Title: Lipid species in human chondrosarcoma cell lines

A few chondrosarcoma cell lines from the Cancer Cell Line Encyclopedia were cultured in DMEM or RPMI with fetal bovine serum and extracted with isopropanol after a saline wash. Lipids were profiled by targeted reversed-phase LC-MS on a triple quadrupole in positive ion mode. Chondrosarcoma is a malignant tumour of cartilage-forming cells.

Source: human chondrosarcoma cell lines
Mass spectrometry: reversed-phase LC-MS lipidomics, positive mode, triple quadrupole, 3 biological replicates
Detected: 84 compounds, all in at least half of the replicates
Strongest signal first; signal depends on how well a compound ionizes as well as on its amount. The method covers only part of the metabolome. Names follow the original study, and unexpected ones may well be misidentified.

PC 34:1; PC 32:1; PC 36:2; PC 34:2; SM 34:1;O2; SM 40:1;O2; PC 36:1; PC 32:0; SM with a 24:1 acyl chain; PC 36:4; SM with a 22:1 acyl chain; SM 34:2;O2; PC 32:2; PC 36:3.
PC 38:5; PC 38:4; PC 38:6; LPC 18:0; LPC 20:3; LPC 16:0; PC 38:2; CE 18:1; SM with a 14:0 acyl chain; SM with a 24:0 acyl chain; TG 52:2; CE 20:4; CE 18:2; TG 52:3.
TG 50:1; TG 54:3; CE 22:6; LPC 20:4; PC 34:3; TG 50:2; PC 34:4; CE 16:1; LPC 18:1; PC 40:6; TG 52:1; TG 56:8; SM with a 18:1 acyl chain; TG 54:2.
SM with a 18:0 acyl chain; TG 54:4; LPE 22:6; LPE 18:0; DG 34:1; TG 56:6: found in 2 of 3; CE 16:0; TG 48:1; TG 50:3; TG 56:5: found in 2 of 3; TG 52:4; DG 36:1; CE 20:5; TG 54:6.
TG 54:5: found in 2 of 3; TG 48:2; TG 56:3; LPE 18:1; CE 20:3; DG 36:2; TG 56:4: found in 2 of 3; TG 46:0; CE 18:3; TG 56:7: found in 2 of 3; TG 48:0; CE 18:0; TG 58:6; TG 58:7.
LPC 16:1; TG 46:1; LPC 22:6; TG 52:5: found in 2 of 3; LPE 16:0; TG 58:8: found in 2 of 3; TG 50:0; LPE 20:4; TG 54:1; CE 14:0; TG 56:2; TG 48:3; LPC 18:2; LPC 14:0: found in 2 of 3.

Phosphatidylcholines and sphingomyelins occupy the leading ranks, with PC 34:1 first. Triacylglycerols sit lower in this list than the major membrane lipids, whereas cholesteryl esters such as CE 18:1 and CE 20:4 are comparatively prominent. The lines were grown in different media, which can shift lipid composition.